Ndufa8 (NADH dehydrogenase [ubiquinone] 1 alpha subcomplex subunit 8) in Rattus norvegicus

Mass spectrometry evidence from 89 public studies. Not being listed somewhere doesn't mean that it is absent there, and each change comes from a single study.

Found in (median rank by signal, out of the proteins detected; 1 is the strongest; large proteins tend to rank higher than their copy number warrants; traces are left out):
left ventricle: #160 of 5400 (1 study)
atrial cardiomyocytes: #170 of 4400 (1 study)
nucleus accumbens: #230 of 5900 (2 studies, 170 to 290)
right ventricle: #280 of 5300 (1 study)
heart left ventricle: #220 of 3300 (5 studies, 130 to 590)
heart: #220 of 3200 (10 studies, middle half 130 to 340)
left atrium: #320 of 5600 (1 study)
kidney tubules: #340 of 5900 (1 study)
right atrium: #340 of 5700 (1 study)
INS-1E cells: #500 of 10000 (1 study)
medial prefrontal cortex: #380 of 4500 (1 study)
cerebellar white matter: #410 of 4900 (1 study)
primary hepatocytes: #270 of 2200 (1 study)
glomerulus: #510 of 6200 (1 study)
cerebellum molecular layer: #480 of 5100 (1 study)
spinal dorsal horn: #290 of 1700 (1 study)
plantaris muscle: #260 of 1100 (1 study)
cardiomyocytes: #490 of 4000 (3 studies, 230 to 3000)
hippocampus: #530 of 4200 (10 studies, middle half 450 to 910)
neocortex: #480 of 3300 (1 study)
cultured neuronal cells: #710 of 6300 (1 study)
brain: #500 of 3000 (4 studies, 430 to 640)
medial amygdala: #620 of 4500 (1 study)
spinal cord: #930 of 6700 (2 studies, 530 to 1300)
visual cortex: #510 of 1900 (1 study)
submandibular gland: #810 of 4700 (1 study)
cerebral cortex: #850 of 3900 (1 study)
bone marrow mesenchymal stromal cells: #1200 of 7300 (1 study)
liver: #840 of 3600 (8 studies, middle half 760 to 1800)
cortical neurons: #830 of 3300 (2 studies, 440 to 1200)
cochlea: #680 of 2000 (1 study)
tibialis anterior muscle: #390 of 640 (1 study)
kidney: #1200 of 5100 (3 studies, 400 to 1300)
cardiac fibroblasts: #880 of 2800 (1 study)
frontal cortex: #1300 of 5800 (2 studies, 1000 to 1600)
colon: #790 of 1800 (1 study)
R28 cells: #1200 of 4200 (1 study)
spermatocytes: #1300 of 4300 (1 study)
skeletal muscle: #1200 of 3400 (1 study)
ovary: #1000 of 2400 (1 study)
Sertoli cells: #1600 of 4400 (1 study)
thymus: #1500 of 3800 (1 study)
astrocytes: #1500 of 3700 (1 study)
spermatids: #1700 of 4200 (1 study)
cardiomyocyte-neuron co-culture: #1300 of 2500 (1 study)
PC12 cells: #1600 of 3600 (1 study)
trigeminal ganglion: #1900 of 4800 (1 study)
prostate: #1700 of 3900 (1 study)
neurointermediate lobe of pituitary: #2400 of 7400 (2 studies, 2000 to 2800)
RCS cells: #1700 of 3400 (1 study)
oligodendrocyte precursor cells: #1900 of 3400 (1 study)
testis: #2500 of 4400 (2 studies, 1200 to 3800)
NR8383 cells: #3000 of 6000 (1 study)
INS-1 cells: #2800 of 5000 (1 study)

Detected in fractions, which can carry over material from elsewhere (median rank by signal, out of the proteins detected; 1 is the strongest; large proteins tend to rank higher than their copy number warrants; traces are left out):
kidney, mitochondria: #31 of 810 (1 study)
INS-1E cells, nucleus: #260 of 9300 (1 study)
INS-1E cells, membranes: #380 of 9300 (1 study)
striatum, membranes: #240 of 2400 (1 study)
hippocampus, synaptosomes: #300 of 2100 (1 study)
liver, microsomes: #690 of 5400 (1 study)
right ventricle, mitochondria: #530 of 2500 (1 study)
hippocampus, synaptoneurosomes: #690 of 3800 (1 study)
frontal cortex, synaptosomes: #980 of 6700 (1 study)

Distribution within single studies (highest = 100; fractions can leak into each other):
left ventricle 100, right ventricle 38, left atrium 29, right atrium 29
kidney 100, skeletal muscle 91, testis 17, lung 12
kidney 100, brain 83, liver 51, testis 27
tumor cell spheroids 100, microvascular fragment spheroids 61, angiotumoroids 28
fractions of INS-1E cells: nucleus 100, membranes 40, whole 27, cytoplasm 1

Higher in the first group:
membrane-enriched fraction of rat L6 myoblast cell line differentiated into myotubes | 3 days of differentiation vs undifferentiated myoblasts | 1.4-fold (n=3)

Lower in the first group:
angiotumoroids of primary rat breast tumor cells co-cultured with adipose-derived microvascular fragments in low-attachment culture vs spheroids of primary rat breast tumor cells grown in low-attachment culture | angiotumoroid (tumor cells plus microvascular fragments) vs tumor cell spheroid | 3.3-fold (n=4)
angiotumoroids of primary rat breast tumor cells co-cultured with adipose-derived microvascular fragments in low-attachment culture vs spheroids of rat adipose-derived microvascular fragments grown in low-attachment culture | angiotumoroid (tumor cells plus microvascular fragments) vs microvascular fragment spheroid | 2-fold (n=4)
right cerebral cortex of adult rats | MCAO with 14 days reperfusion vs sham | 1.6-fold (n=4)
neonatal rat ventricular myocytes in culture | Tbx18 transduction vs GFP transduction | 1.4-fold (n=5)

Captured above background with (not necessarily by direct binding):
RFP-Trap pull-downs from neonatal rat ventricular myocytes | PDE2A2-mCherry pull-down vs mCherry alone | quantified only in PDE2A2 bait (n=3)

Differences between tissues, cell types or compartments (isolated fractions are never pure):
Rattus norvegicus | brain vs liver | 1.7-fold higher (n=3)
Rattus norvegicus | cardiac fibroblasts vs cardiomyocytes | 2.6-fold lower (n=3)
femoral bone tissue of rats | defect callus with scaffold vs contralateral bone, diabetic rats, 21 days | 1.4-fold higher (n=4)
Rattus norvegicus INS-1E cells | cytoplasm vs total lysate | 77-fold lower (n=3)
Rattus norvegicus INS-1E cells | nucleus vs total lysate | 3.3-fold higher (n=3)
Rattus norvegicus | kidney vs liver | 1.9-fold higher (n=3)
heart tissue of rats | left atrium vs left ventricle | 3.4-fold lower (n=3)
Rattus norvegicus | lung vs kidney | 9.2-fold lower (n=4)
Rattus norvegicus | testis vs kidney | 5.5-fold lower (n=4)
Rattus norvegicus | testis vs liver | 1.8-fold lower (n=3)